**Sus scrofa FUCA1 – Alpha-L-fucosidase [I3LNS9]**

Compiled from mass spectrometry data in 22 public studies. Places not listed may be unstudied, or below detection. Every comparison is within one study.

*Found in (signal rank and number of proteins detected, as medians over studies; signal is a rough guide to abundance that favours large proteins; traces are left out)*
- oocytes — #25 of 1700 (1 study)
- distal colon — #620 of 3200 (1 study)
- sperm — #540 of 1700 (1 study)
- sperm — #610 of 1800 (1 study)
- duodenum — #860 of 3500 (1 study)
- pancreatic ductal organoids — #1400 of 8300 (1 study)
- fermented sausage (Sus scrofa with Lactococcus lactis) — #790 of 1900 (1 study)
- longissimus dorsi muscle — #1400 of 5100 (1 study)
- lung — #1500 of 6100 (1 study)
- stomach pylorus — #1200 of 3000 (1 study)
- stomach fundus — #1100 of 2400 (1 study)
- proximal colon — #1300 of 3500 (1 study)
- cecum — #1300 of 3500 (1 study)
- peripheral blood mononuclear cells — #1300 of 2800 (1 study)
- endometrium — #1700 of 5100 (1 study)
- liver — #1800 of 5600 (1 study)
- skeletal muscle — #1500 of 3000 (1 study)
- lung — #1800 of 4600 (1 study)
- heart — #1500 of 2400 (1 study)
- ileum — #1900 of 3300 (1 study)
- kidney — #1900 of 3300 (1 study)
- left atrium — #2600 of 5200 (1 study)
- pancreas — #3000 of 6500 (2 studies, 2500 to 3400)
- anterior pituitary cells — #3000 of 6400 (1 study)
- heart left ventricle — #2300 of 3500 (1 study)
- jejunum — #2400 of 3500 (1 study)
- caudate nucleus — #2900 of 5100 (1 study)
- right atrium — #3000 of 5200 (1 study)

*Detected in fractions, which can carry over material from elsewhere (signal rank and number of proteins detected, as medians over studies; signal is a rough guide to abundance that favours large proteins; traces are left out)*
- seminal plasma, extracellular vesicles — #270 of 1200 (1 study)

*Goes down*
- longissimus dorsi muscle of large-body Lijiang pigs | 6 months vs 0 months old, large-body Lijiang pigs | 2.3× (n=3)
- longissimus dorsi muscle of small-body Lijiang pigs | 6 months vs 0 months old, small-body Lijiang pigs | 1.7× (n=3)